Protein abundance in human THP-1 macrophages with and without ACE overexpression (1 to 455 of 1823)

THP-1 is a human monocytic leukaemia cell line that can be differentiated into macrophage-like cells with phorbol 12-myristate 13-acetate. Here, THP-1 macrophages carrying either an empty vector or a construct overexpressing full-length somatic angiotensin-converting enzyme (ACE) were profiled by label-free proteomics, some after treatment with lisinopril–tryptophan, an inhibitor selective for the ACE C-domain. All conditions are combined to give an overall picture of what these cells contain. ACE is a dipeptidyl carboxypeptidase best known for making angiotensin II, but it also shapes myeloid immune function.

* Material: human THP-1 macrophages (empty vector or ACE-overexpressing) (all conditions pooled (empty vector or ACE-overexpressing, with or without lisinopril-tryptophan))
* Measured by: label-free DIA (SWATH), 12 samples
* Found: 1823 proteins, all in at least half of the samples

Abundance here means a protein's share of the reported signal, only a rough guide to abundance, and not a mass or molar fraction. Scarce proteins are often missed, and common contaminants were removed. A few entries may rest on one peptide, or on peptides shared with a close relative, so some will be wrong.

* ACTB/ACTG1, Actin, cytoplasmic 1 — 5.9%
* H2BC12/H2BC12L/H2BC5/…, Histone H2B type 1-K — 2.4%
* CAP1, Adenylyl cyclase-associated protein 1 — 1.9%
* HSPE1, 10 kDa heat shock protein, mitochondrial — 1.9%
* HSPA5, Endoplasmic reticulum chaperone BiP — 1.9%
* S100A6, Protein S100-A6 — 1.9%
* H3C1/H3-3A/H3-4/…, Histone H3.1 — 1.5%
* FABP5, Fatty acid-binding protein 5 — 1.4%
* S100A4, Protein S100-A4 — 1.3%
* PPIA, Peptidyl-prolyl cis-trans isomerase A — 1.3%
* CALR, Calreticulin — 1.2%
* TPM3, Tropomyosin alpha-3 chain — 1.1%
* NPM1, Nucleophosmin — 1.1%
* RPS27A, Ubiquitin-ribosomal protein eS31 fusion protein — 1.1%
* TPM4, Tropomyosin alpha-4 chain — 1.1%
* CFL1, Cofilin-1 — 1.1%
* S100A11, Protein S100-A11 — 0.94%
* NCL, Nucleolin — 0.93%
* LGALS1, Galectin-1 — 0.87%
* VIM, Vimentin — 0.85%
* HNRNPA0, Heterogeneous nuclear ribonucleoprotein A0 — 0.81%
* EEF1A1/EEF1A1P5, Elongation factor 1-alpha 1 — 0.8%
* P4HB, Protein disulfide-isomerase — 0.78%
* HSPD1, 60 kDa heat shock protein, mitochondrial — 0.67%
* PARK7, Parkinson disease protein 7 — 0.66%
* CALM1/CALM2/CALM3, Calmodulin-1 — 0.6%
* YWHAE, 14-3-3 protein epsilon — 0.59%
* GLO1, Lactoylglutathione lyase — 0.58%
* GSN, Gelsolin — 0.57%
* HNRNPA2B1, Heterogeneous nuclear ribonucleoproteins A2/B1 — 0.56%
* EEF1B2, Elongation factor 1-beta — 0.56%
* ENO1, Alpha-enolase — 0.56%
* LMNA, Prelamin-A/C — 0.56%
* PRDX1, Peroxiredoxin-1 — 0.54%
* FABP4, Fatty acid-binding protein, adipocyte — 0.51%
* H2AC4/H2AC11/H2AC7/…, Histone H2A type 1-B/E — 0.5%
* MYL12B/MYL12A, Myosin regulatory light chain 12B — 0.49%
* HSP90AB1, Heat shock protein HSP 90-beta — 0.48%
* ATP5F1B, ATP synthase F(1) complex subunit beta, mitochondrial — 0.47%
* HSPB1, Heat shock protein beta-1 — 0.45%
* PRKCSH, Glucosidase 2 subunit beta — 0.44%
* SH3BGRL3, SH3 domain-binding glutamic acid-rich-like protein 3 — 0.44%
* ALDOA, Fructose-bisphosphate aldolase A — 0.41%
* RPS21, Small ribosomal subunit protein eS21 — 0.4%
* HSPA8, Heat shock cognate 71 kDa protein — 0.39%
* MYL6, Myosin light polypeptide 6 — 0.38%
* SRSF2, Serine/arginine-rich splicing factor 2 — 0.38%
* RTN4, Reticulon-4 — 0.37%
* LAMP2, Lysosome-associated membrane glycoprotein 2 — 0.35%
* H4C1, Histone H4 — 0.34%
* PDIA3, Protein disulfide-isomerase A3 — 0.33%
* HDGF, Hepatoma-derived growth factor — 0.32%
* PFN1, Profilin-1 — 0.32%
* HNRNPC, Heterogeneous nuclear ribonucleoproteins C1/C2 — 0.32%
* CTSB, Cathepsin B — 0.31%
* TMSB4X, Thymosin beta-4 — 0.3%
* STIP1, Stress-induced-phosphoprotein 1 — 0.3%
* COX5B, Cytochrome c oxidase subunit 5B, mitochondrial — 0.3%
* CLTA, Clathrin light chain A — 0.3%
* ENSA, Alpha-endosulfine — 0.29%
* CTSD, Cathepsin D — 0.29%
* EEF1D, Elongation factor 1-delta — 0.28%
* TXNDC12, Thioredoxin domain-containing protein 12 — 0.28%
* CSE1L, Exportin-2 — 0.28%, found in 10 of 12
* TXN, Thioredoxin — 0.27%
* COTL1, Coactosin-like protein — 0.27%
* SUB1, Activated RNA polymerase II transcriptional coactivator p15 — 0.27%
* RPS12, Small ribosomal subunit protein eS12 — 0.26%
* YWHAG, 14-3-3 protein gamma — 0.26%
* SRSF6, Serine/arginine-rich splicing factor 6 — 0.25%
* ZYX, Zyxin — 0.24%
* TBC1D8B, TBC1 domain family member 8B — 0.24%
* HMGA1, High mobility group protein HMG-I/HMG-Y — 0.24%
* RPS28, Small ribosomal subunit protein eS28 — 0.24%
* ACTA1, Actin, alpha skeletal muscle — 0.23%
* SFPQ, Splicing factor, proline- and glutamine-rich — 0.23%
* HNRNPD, Heterogeneous nuclear ribonucleoprotein D0 — 0.23%
* CA2, Carbonic anhydrase 2 — 0.23%
* HNRNPA1, Heterogeneous nuclear ribonucleoprotein A1 — 0.23%
* DBI, Acyl-CoA-binding protein — 0.23%
* PTGES3, Prostaglandin E synthase 3 — 0.22%
* TAGLN2, Transgelin-2 — 0.22%
* CAPG, Macrophage-capping protein — 0.21%
* LASP1, LIM and SH3 domain protein 1 — 0.21%
* GPNMB, Transmembrane glycoprotein NMB — 0.21%
* ARHGDIB, Rho GDP-dissociation inhibitor 2 — 0.21%
* SET, Protein SET — 0.2%
* AHNAK, Neuroblast differentiation-associated protein AHNAK — 0.2%
* PTMA, Prothymosin alpha — 0.2%
* H1-4, Histone H1.4 — 0.19%
* YWHAZ, 14-3-3 protein zeta/delta — 0.19%
* SH3BGRL, Adapter SH3BGRL — 0.19%
* ANP32A, Acidic leucine-rich nuclear phosphoprotein 32 family member A — 0.19%
* MIF, Macrophage migration inhibitory factor — 0.19%
* ATP5F1D, ATP synthase F(1) complex subunit delta, mitochondrial — 0.19%
* RPLP2, Large ribosomal subunit protein P2 — 0.18%
* PKM, Pyruvate kinase PKM — 0.18%
* GAPDH, Glyceraldehyde-3-phosphate dehydrogenase — 0.18%
* COX5A, Cytochrome c oxidase subunit 5A, mitochondrial — 0.18%
* B2M, Beta-2-microglobulin — 0.18%
* RANBP1, Ran-specific GTPase-activating protein — 0.18%
* CALU, Calumenin — 0.17%
* STMN1, Stathmin — 0.17%
* KBTBD3, Kelch repeat and BTB domain-containing protein 3 — 0.17%, found in 8 of 12
* ATP5PO, ATP synthase peripheral stalk subunit OSCP, mitochondrial — 0.16%
* GSTP1, Glutathione S-transferase P — 0.16%
* SOD1, Superoxide dismutase [Cu-Zn] — 0.16%
* TUBA1B, Tubulin alpha-1B chain — 0.16%
* CAPZA1, F-actin-capping protein subunit alpha-1 — 0.16%
* RAD23B, UV excision repair protein RAD23 homolog B — 0.16%
* CDV3, Protein CDV3 homolog — 0.15%
* PEBP1, Phosphatidylethanolamine-binding protein 1 — 0.15%
* HINT1, Adenosine 5'-monophosphoramidase HINT1 — 0.15%
* PSAP, Prosaposin — 0.15%
* HNRNPF, Heterogeneous nuclear ribonucleoprotein F — 0.15%
* TALDO1, Transaldolase — 0.15%
* NPC2, NPC intracellular cholesterol transporter 2 — 0.15%
* SSBP1, Single-stranded DNA-binding protein, mitochondrial — 0.15%
* HCLS1, Hematopoietic lineage cell-specific protein — 0.15%
* EIF5A, Eukaryotic translation initiation factor 5A-1 — 0.15%
* HSP90B1, Endoplasmin — 0.15%
* EFHD2, EF-hand domain-containing protein D2 — 0.14%
* TBCA, Tubulin-specific chaperone A — 0.14%
* TRAP1, Heat shock protein 75 kDa, mitochondrial — 0.14%
* EIF4B, Eukaryotic translation initiation factor 4B — 0.14%
* LCP1, Plastin-2 — 0.14%
* ST13, Hsc70-interacting protein — 0.14%
* MSN, Moesin — 0.14%
* HNRNPK, Heterogeneous nuclear ribonucleoprotein K — 0.14%
* PGK1, Phosphoglycerate kinase 1 — 0.14%
* CRIP1, Cysteine-rich protein 1 — 0.14%
* ANXA5, Annexin A5 — 0.14%
* BANF1, Barrier-to-autointegration factor — 0.13%
* ATP5F1A, ATP synthase F(1) complex subunit alpha, mitochondrial — 0.13%
* SOD2, Superoxide dismutase [Mn], mitochondrial — 0.13%
* GMFG, Glia maturation factor gamma — 0.13%
* AP4B1, AP-4 complex subunit beta-1 — 0.13%, found in 9 of 12
* TPI1, Triosephosphate isomerase — 0.13%
* NUCKS1, Nuclear ubiquitous casein and cyclin-dependent kinase substrate 1 — 0.13%
* KRT18, Keratin, type I cytoskeletal 18 — 0.12%, found in 9 of 12
* BTF3L4, Transcription factor BTF3 homolog 4 — 0.12%
* FLII, Protein flightless-1 homolog — 0.12%
* TKT, Transketolase — 0.12%
* NACA, Nascent polypeptide-associated complex subunit alpha, muscle-specific form — 0.12%
* LMNB1, Lamin-B1 — 0.12%
* TUBB4B, Tubulin beta-4B chain — 0.12%
* YBX1, Y-box-binding protein 1 — 0.11%
* SRSF3, Serine/arginine-rich splicing factor 3 — 0.11%
* TPD52L2, Tumor protein D54 — 0.11%
* PRDX2, Peroxiredoxin-2 — 0.11%
* YWHAB, 14-3-3 protein beta/alpha — 0.11%
* SNRNP70, U1 small nuclear ribonucleoprotein 70 kDa — 0.11%
* DNASE2, Deoxyribonuclease-2-alpha — 0.11%
* PFDN2, Prefoldin subunit 2 — 0.11%
* NME1, Nucleoside diphosphate kinase A — 0.1%
* ARPC3, Actin-related protein 2/3 complex subunit 3 — 0.1%
* SRSF7, Serine/arginine-rich splicing factor 7 — 0.1%
* TMPO, Lamina-associated polypeptide 2, isoforms beta/gamma — 0.1%
* BSG, Basigin — 0.1%
* RPS7, Small ribosomal subunit protein eS7 — 0.1%
* RPL27, Large ribosomal subunit protein eL27 — 0.099%
* RNH1, Ribonuclease inhibitor — 0.098%
* EDF1, Endothelial differentiation-related factor 1 — 0.098%
* ATP5PD, ATP synthase peripheral stalk subunit d, mitochondrial — 0.098%
* NDUFAB1, Acyl carrier protein, mitochondrial — 0.097%
* PPIB, Peptidyl-prolyl cis-trans isomerase B — 0.096%
* RPL31, Large ribosomal subunit protein eL31 — 0.096%
* CNPY3, Protein canopy homolog 3 — 0.095%
* MARCKS, Myristoylated alanine-rich C-kinase substrate — 0.095%
* CHMP5, Charged multivesicular body protein 5 — 0.095%
* NUTF2, Nuclear transport factor 2 — 0.095%
* RPL7A, Large ribosomal subunit protein eL8 — 0.094%
* CAT, Catalase — 0.093%
* H1-5, Histone H1.5 — 0.093%
* PRDX6, Peroxiredoxin-6 — 0.093%
* SUMO2, Small ubiquitin-related modifier 2 — 0.093%
* CLTB, Clathrin light chain B — 0.093%
* ANXA2, Annexin A2 — 0.092%
* CSTB, Cystatin-B — 0.092%
* MAPRE1, Microtubule-associated protein RP/EB family member 1 — 0.091%
* AK2, Adenylate kinase 2, mitochondrial — 0.09%
* PRDX3, Thioredoxin-dependent peroxide reductase, mitochondrial — 0.09%
* CANX, Calnexin — 0.09%
* RPSA, Small ribosomal subunit protein uS2 — 0.089%
* HNRNPH3, Heterogeneous nuclear ribonucleoprotein H3 — 0.089%
* UQCRH, Cytochrome b-c1 complex subunit 6, mitochondrial — 0.088%
* HSP90AA1, Heat shock protein HSP 90-alpha — 0.088%
* PAFAH1B1, Platelet-activating factor acetylhydrolase IB subunit beta — 0.087%, found in 10 of 12
* MBP, Myelin basic protein — 0.087%
* RBMX, RNA-binding motif protein, X chromosome — 0.086%
* UQCRB, Cytochrome b-c1 complex subunit 7 — 0.085%
* TSC22D1, TSC22 domain family protein 1 — 0.083%
* HSPA9, Stress-70 protein, mitochondrial — 0.083%
* SRSF1, Serine/arginine-rich splicing factor 1 — 0.082%
* ARHGDIA, Rho GDP-dissociation inhibitor 1 — 0.081%
* RAN, GTP-binding nuclear protein Ran — 0.081%
* LDHB, L-lactate dehydrogenase B chain — 0.081%
* EIF6, Eukaryotic translation initiation factor 6 — 0.081%
* NAP1L4, Nucleosome assembly protein 1-like 4 — 0.081%
* RPL23A, Large ribosomal subunit protein uL23 — 0.08%
* CNPY2, Protein canopy homolog 2 — 0.08%
* HNRNPDL, Heterogeneous nuclear ribonucleoprotein D-like — 0.079%
* LMNB2, Lamin-B2 — 0.079%
* UBQLN1, Ubiquilin-1 — 0.079%
* RPS25, Small ribosomal subunit protein eS25 — 0.079%
* ERP29, Endoplasmic reticulum resident protein 29 — 0.078%
* ANXA1, Annexin A1 — 0.078%
* RPS26, Small ribosomal subunit protein eS26 — 0.078%
* ARPC1B, Actin-related protein 2/3 complex subunit 1B — 0.076%
* DNPH1, 5-hydroxymethyl-dUMP N-hydrolase — 0.076%
* CLIC1, Chloride intracellular channel protein 1 — 0.076%
* SPN, Leukosialin — 0.075%
* LGALS3, Galectin-3 — 0.075%
* SERBP1, SERPINE1 mRNA-binding protein 1 — 0.074%
* ACTBL2, Beta-actin-like protein 2 — 0.074%, found in 7 of 12
* MYH7, Myosin-7 — 0.073%, found in 11 of 12
* RPL32, Large ribosomal subunit protein eL32 — 0.073%
* HEXA, Beta-hexosaminidase subunit alpha — 0.073%, found in 11 of 12
* PEA15, Astrocytic phosphoprotein PEA-15 — 0.072%
* FUS, RNA-binding protein FUS — 0.071%
* FAU, Ubiquitin-like FUBI-ribosomal protein eS30 fusion protein — 0.071%
* NENF, Neudesin — 0.07%
* TPT1, Translationally-controlled tumor protein — 0.07%
* RPS14, Small ribosomal subunit protein uS11 — 0.07%
* RPLP1, Large ribosomal subunit protein P1 — 0.07%
* RAD23A, UV excision repair protein RAD23 homolog A — 0.07%
* PDIA6, Protein disulfide-isomerase A6 — 0.069%
* HNRNPU, Heterogeneous nuclear ribonucleoprotein U — 0.069%
* ATP5PF, ATP synthase peripheral stalk subunit F6, mitochondrial — 0.069%
* CTSZ, Cathepsin Z — 0.069%
* PTMS, Parathymosin — 0.069%
* MYL1/MYL3, Myosin light chain 1/3, skeletal muscle isoform — 0.068%
* SCP2, Sterol carrier protein 2 — 0.068%
* ECHS1, Enoyl-CoA hydratase, mitochondrial — 0.068%
* TRIM28, Transcription intermediary factor 1-beta — 0.068%
* TUBB, Tubulin beta chain — 0.067%
* PCNP, PEST proteolytic signal-containing nuclear protein — 0.067%
* ANPEP, Aminopeptidase N — 0.066%
* EIF4H, Eukaryotic translation initiation factor 4H — 0.066%
* RAP1B, Ras-related protein Rap-1b — 0.065%
* ERP44, Endoplasmic reticulum resident protein 44 — 0.065%
* BTF3, Transcription factor BTF3 — 0.065%, found in 11 of 12
* CHMP4B, Charged multivesicular body protein 4b — 0.065%
* KHSRP, Far upstream element-binding protein 2 — 0.065%
* RPL26, Large ribosomal subunit protein uL24 — 0.065%
* CTSS, Cathepsin S — 0.065%
* GRPEL1, GrpE protein homolog 1, mitochondrial — 0.064%
* ARPC5, Actin-related protein 2/3 complex subunit 5 — 0.064%
* EEF2, Elongation factor 2 — 0.064%
* MESD, LRP chaperone MESD — 0.063%
* RCN1, Reticulocalbin-1 — 0.063%
* CHCHD3, MICOS complex subunit MIC19 — 0.063%
* TRA2B, Transformer-2 protein homolog beta — 0.063%
* NASP, Nuclear autoantigenic sperm protein — 0.063%
* HSPA4, Heat shock 70 kDa protein 4 — 0.062%
* CORO1A, Coronin-1A — 0.062%
* SF3B1, Splicing factor 3B subunit 1 — 0.062%
* GPX1, Glutathione peroxidase 1 — 0.062%
* RAC2, Ras-related C3 botulinum toxin substrate 2 — 0.062%
* MTPN, Myotrophin — 0.062%
* C1QBP, Complement component 1 Q subcomponent-binding protein, mitochondrial — 0.061%
* PDIA4, Protein disulfide-isomerase A4 — 0.061%
* VASP, Vasodilator-stimulated phosphoprotein — 0.06%
* ITGB2, Integrin beta-2 — 0.06%
* TUT4, Terminal uridylyltransferase 4 — 0.06%
* BLTP2, Bridge-like lipid transfer protein family member 2 — 0.06%, found in 7 of 12
* TLN1, Talin-1 — 0.06%
* NAP1L1, Nucleosome assembly protein 1-like 1 — 0.059%
* MDH2, Malate dehydrogenase, mitochondrial — 0.059%
* BCAP31, B-cell receptor-associated protein 31 — 0.059%
* CTSL, Procathepsin L — 0.059%
* LAMP1, Lysosome-associated membrane glycoprotein 1 — 0.059%
* MUCL1, Mucin-like protein 1 — 0.059%
* RBBP4, Histone-binding protein RBBP4 — 0.059%
* H2BC26, Histone H2B type 3-B — 0.058%
* PPIF, Peptidyl-prolyl cis-trans isomerase F, mitochondrial — 0.058%
* CYCS, Cytochrome c — 0.057%
* PSMB6, Proteasome subunit beta type-6 — 0.057%
* DNAJC8, DnaJ homolog subfamily C member 8 — 0.056%
* ANP32B, Acidic leucine-rich nuclear phosphoprotein 32 family member B — 0.056%
* HSPA6, Heat shock 70 kDa protein 6 — 0.056%, found in 8 of 12
* PPT1, Palmitoyl-protein thioesterase 1 — 0.056%
* HLA-A, HLA class I histocompatibility antigen, A alpha chain — 0.056%
* TPP1, Tripeptidyl-peptidase 1 — 0.055%
* RPL19, Large ribosomal subunit protein eL19 — 0.055%
* NUCB1, Nucleobindin-1 — 0.055%
* WDR1, WD repeat-containing protein 1 — 0.055%
* PFDN6, Prefoldin subunit 6 — 0.055%
* LSM3, U6 snRNA-associated Sm-like protein LSm3 — 0.055%
* EIF3J, Eukaryotic translation initiation factor 3 subunit J — 0.055%
* SRRM2, Serine/arginine repetitive matrix protein 2 — 0.055%
* PSMA3, Proteasome subunit alpha type-3 — 0.054%
* TUFM, Elongation factor Tu, mitochondrial — 0.054%
* HMGB2, High mobility group protein B2 — 0.054%
* EVL, Ena/VASP-like protein — 0.054%
* CACNA1S, Voltage-dependent L-type calcium channel subunit alpha-1S — 0.054%, found in 9 of 12
* PFDN1, Prefoldin subunit 1 — 0.053%
* RPL3, Large ribosomal subunit protein uL3 — 0.053%
* FKBP1A, Peptidyl-prolyl cis-trans isomerase FKBP1A — 0.053%
* MANF, Mesencephalic astrocyte-derived neurotrophic factor — 0.053%
* LSM8, U6 snRNA-associated Sm-like protein LSm8 — 0.053%
* FKBP2, Peptidyl-prolyl cis-trans isomerase FKBP2 — 0.052%
* NUDC, Nuclear migration protein nudC — 0.052%
* RPL38, Large ribosomal subunit protein eL38 — 0.052%
* SRP9, Signal recognition particle 9 kDa protein — 0.051%
* RPL36, Large ribosomal subunit protein eL36 — 0.051%
* LDHA, L-lactate dehydrogenase A chain — 0.051%
* MAP4, Microtubule-associated protein 4 — 0.051%
* RPS18, Small ribosomal subunit protein uS13 — 0.051%
* HNRNPA3, Heterogeneous nuclear ribonucleoprotein A3 — 0.051%
* STMN2, Stathmin-2 — 0.051%
* S100A9, Protein S100-A9 — 0.05%
* RNASET2, Ribonuclease T2 — 0.05%
* RPS13, Small ribosomal subunit protein uS15 — 0.05%
* IFI30, Gamma-interferon-inducible lysosomal thiol reductase — 0.05%
* RPL22, Large ribosomal subunit protein eL22 — 0.049%
* IMMT, MICOS complex subunit MIC60 — 0.049%
* APRT, Adenine phosphoribosyltransferase — 0.049%
* CUTA, Protein CutA — 0.048%
* NUCB2, Nucleobindin-2 — 0.048%
* RPS3A, Small ribosomal subunit protein eS1 — 0.048%
* MYDGF, Myeloid-derived growth factor — 0.048%
* HEBP2, Heme-binding protein 2 — 0.048%
* EIF4EBP1, Eukaryotic translation initiation factor 4E-binding protein 1 — 0.048%
* XPNPEP3, Xaa-Pro aminopeptidase 3 — 0.048%
* DPYSL2, Dihydropyrimidinase-related protein 2 — 0.047%
* DR1, Protein Dr1 — 0.047%
* PSMA5, Proteasome subunit alpha type-5 — 0.047%
* CCT5, T-complex protein 1 subunit epsilon — 0.047%
* RPL27A, Large ribosomal subunit protein uL15 — 0.047%
* RPS4X, Small ribosomal subunit protein eS4, X isoform — 0.047%
* ARF3/ARF1, ADP-ribosylation factor 3 — 0.047%
* FTL, Ferritin light chain — 0.047%
* NONO, Non-POU domain-containing octamer-binding protein — 0.046%
* CCT2, T-complex protein 1 subunit beta — 0.046%
* LBR, Delta(14)-sterol reductase LBR — 0.045%
* HNRNPM, Heterogeneous nuclear ribonucleoprotein M — 0.045%
* TPM2, Tropomyosin 2 — 0.045%, found in 11 of 12
* PGD, 6-phosphogluconate dehydrogenase, decarboxylating — 0.045%
* RAB1A, Ras-related protein Rab-1A — 0.045%
* RPS15, Small ribosomal subunit protein uS19 — 0.044%
* RPL8, Large ribosomal subunit protein uL2 — 0.044%
* MDH1, Malate dehydrogenase, cytoplasmic — 0.044%
* CMPK1, UMP-CMP kinase — 0.044%
* ZNF324/ZNF324B, Zinc finger protein 324A — 0.044%, found in 11 of 12
* CCT3, T-complex protein 1 subunit gamma — 0.044%
* FUBP1, Far upstream element-binding protein 1 — 0.043%
* RPE, Ribulose-phosphate 3-epimerase — 0.043%
* HADHB, Trifunctional enzyme subunit beta, mitochondrial — 0.043%
* MYCBP, c-Myc-binding protein — 0.043%
* HMGN2, Non-histone chromosomal protein HMG-17 — 0.043%
* U2AF1, Splicing factor U2AF 35 kDa subunit — 0.043%
* HNRNPAB, Heterogeneous nuclear ribonucleoprotein A/B — 0.042%
* PDAP1, 28 kDa heat- and acid-stable phosphoprotein — 0.042%
* PRDX5, Peroxiredoxin-5, mitochondrial — 0.042%
* SNX3, Sorting nexin-3 — 0.042%
* CAST, Calpastatin — 0.042%
* UQCRC1, Cytochrome b-c1 complex subunit 1, mitochondrial — 0.042%
* ASAP1, Arf-GAP with SH3 domain, ANK repeat and PH domain-containing protein 1 — 0.042%
* PACSIN2, Protein kinase C and casein kinase substrate in neurons protein 2 — 0.041%
* BLVRB, Flavin reductase (NADPH) — 0.041%
* RNPS1, RNA-binding protein with serine-rich domain 1 — 0.041%
* VAT1, Synaptic vesicle membrane protein VAT-1 homolog — 0.041%
* CDC37, Hsp90 co-chaperone Cdc37 — 0.041%
* SF3B2, Splicing factor 3B subunit 2 — 0.041%
* LMAN2, Vesicular integral-membrane protein VIP36 — 0.04%
* COMT, Catechol O-methyltransferase — 0.04%
* MACROH2A1, Core histone macro-H2A.1 — 0.04%
* RPL9, Large ribosomal subunit protein uL6 — 0.04%
* GDI2, Rab GDP dissociation inhibitor beta — 0.04%
* PGAM1, Phosphoglycerate mutase 1 — 0.04%
* ATOX1, Copper transport protein ATOX1 — 0.04%
* SRSF4, Serine/arginine-rich splicing factor 4 — 0.04%
* OS9, Protein OS-9 — 0.04%
* H1-0, Histone H1.0 — 0.04%
* RALY, RNA-binding protein Raly — 0.04%
* TPM1, Tropomyosin alpha-1 chain — 0.04%
* GM2A, Ganglioside GM2 activator — 0.039%
* IDH2, Isocitrate dehydrogenase [NADP], mitochondrial — 0.039%
* THRAP3, Thyroid hormone receptor-associated protein 3 — 0.039%
* GNA12/GNA13, Guanine nucleotide-binding protein subunit alpha-12 — 0.039%
* PSMB7, Proteasome subunit beta type-7 — 0.038%
* RPL34, Large ribosomal subunit protein eL34 — 0.038%
* RPL13A, Large ribosomal subunit protein uL13 — 0.038%
* RPL13, Large ribosomal subunit protein eL13 — 0.038%
* CHMP4A, Charged multivesicular body protein 4a — 0.038%
* PPP2R1A, Serine/threonine-protein phosphatase 2A 65 kDa regulatory subunit A alpha isoform — 0.038%
* ATP5F1E/ATP5F1EP2, ATP synthase F(1) complex subunit epsilon, mitochondrial — 0.038%
* GSTO1, Glutathione S-transferase omega-1 — 0.038%
* PREP, Prolyl endopeptidase — 0.038%, found in 11 of 12
* OSTF1, Osteoclast-stimulating factor 1 — 0.037%
* ANXA4, Annexin A4 — 0.037%
* LSM7, U6 snRNA-associated Sm-like protein LSm7 — 0.037%
* AZGP1, Zinc-alpha-2-glycoprotein — 0.037%
* HSPA1A/HSPA1B, Heat shock 70 kDa protein 1A — 0.037%
* GNAI2, Guanine nucleotide-binding protein G(i) subunit alpha-2 — 0.037%, found in 11 of 12
* CD44, CD44 antigen — 0.037%
* MAN2B1, Lysosomal alpha-mannosidase — 0.037%
* ZNF207, BUB3-interacting and GLEBS motif-containing protein ZNF207 — 0.037%
* SNRPD2, Small nuclear ribonucleoprotein Sm D2 — 0.037%
* PSME1, Proteasome activator complex subunit 1 — 0.037%
* ASXL3, Putative Polycomb group protein ASXL3 — 0.037%, found in 6 of 12
* ACTN1, Alpha-actinin-1 — 0.036%
* ELOB, Elongin-B — 0.036%
* PSMD4, 26S proteasome non-ATPase regulatory subunit 4 — 0.036%
* OTUB1, Ubiquitin thioesterase OTUB1 — 0.036%
* RPS9, Small ribosomal subunit protein uS4 — 0.035%
* SYNCRIP, Heterogeneous nuclear ribonucleoprotein Q — 0.035%
* MAGED2, Melanoma-associated antigen D2 — 0.035%
* MTDH, Protein LYRIC — 0.035%
* SARNP, SAP domain-containing ribonucleoprotein — 0.035%
* ALDH2, Aldehyde dehydrogenase, mitochondrial — 0.035%
* UBE2V2, Ubiquitin-conjugating enzyme E2 variant 2 — 0.035%
* GOLGA3, Golgin subfamily A member 3 — 0.035%, found in 11 of 12
* PLPBP, Pyridoxal phosphate homeostasis protein — 0.035%
* DCTN2, Dynactin subunit 2 — 0.035%
* RPS10, Small ribosomal subunit protein eS10 — 0.035%
* VCP, Transitional endoplasmic reticulum ATPase — 0.035%
* HSPH1, Heat shock protein 105 kDa — 0.035%
* SEPTIN9, Septin-9 — 0.034%
* PSMA7, Proteasome subunit alpha type-7 — 0.034%
* ARSA, Arylsulfatase A — 0.034%, found in 11 of 12
* SCARB2, Lysosome membrane protein 2 — 0.034%, found in 11 of 12
* PCMT1, Protein-L-isoaspartate(D-aspartate) O-methyltransferase — 0.034%
* GAA, Lysosomal alpha-glucosidase — 0.034%
* RPS11, Small ribosomal subunit protein uS17 — 0.034%
* TOR1AIP1, Torsin-1A-interacting protein 1 — 0.034%
* MYH9, Myosin-9 — 0.034%
* QPRT, Nicotinate-nucleotide pyrophosphorylase [carboxylating] — 0.034%
* CD63, CD63 antigen — 0.034%
* TMOD3, Tropomodulin-3 — 0.034%
* AIMP1, Aminoacyl tRNA synthase complex-interacting multifunctional protein 1 — 0.034%
* PPP1R2, Protein phosphatase inhibitor 2 — 0.034%
* RHOA, Transforming protein RhoA — 0.034%
* RPL10A, Large ribosomal subunit protein uL1 — 0.033%
* PLEKHO2, Pleckstrin homology domain-containing family O member 2 — 0.033%
* CAPZB, F-actin-capping protein subunit beta — 0.033%
* GANAB, Neutral alpha-glucosidase AB — 0.033%
* RPL35A, Large ribosomal subunit protein eL33 — 0.033%
* PBDC1, Protein PBDC1 — 0.033%
* ARPC4, Actin-related protein 2/3 complex subunit 4 — 0.033%
* GSR, Glutathione reductase, mitochondrial — 0.033%
* SRSF9, Serine/arginine-rich splicing factor 9 — 0.033%
* PFDN5, Prefoldin subunit 5 — 0.033%
* CORO1B, Coronin-1B — 0.033%
* SNRPA, U1 small nuclear ribonucleoprotein A — 0.032%
* RPL39/RPL39P5, Large ribosomal subunit protein eL39 — 0.032%
* UBAP2L, Ubiquitin-associated protein 2-like — 0.032%
* VTA1, Vacuolar protein sorting-associated protein VTA1 homolog — 0.032%
* SLC25A6, ADP/ATP translocase 3 — 0.032%
* PHGDH, D-3-phosphoglycerate dehydrogenase — 0.032%
* RPS23, Small ribosomal subunit protein uS12 — 0.032%
* APOBR, Apolipoprotein B receptor — 0.032%
* ATP6V1G1, V-type proton ATPase subunit G 1 — 0.032%
* SHMT2, Serine hydroxymethyltransferase, mitochondrial — 0.032%

Actin leads the list, and other cytoskeletal proteins are prominent: tropomyosins 3 and 4, cofilin-1 and vimentin, alongside the calcium-binding proteins S100-A4, S100-A6 and S100-A11. Endoplasmic reticulum chaperones (BiP, calreticulin, protein disulfide-isomerase) are also prominent, as are the lipid chaperones FABP5 and FABP4, which are characteristic of differentiated macrophages. All replicates are cultures of one cell line, which derives from a single donor.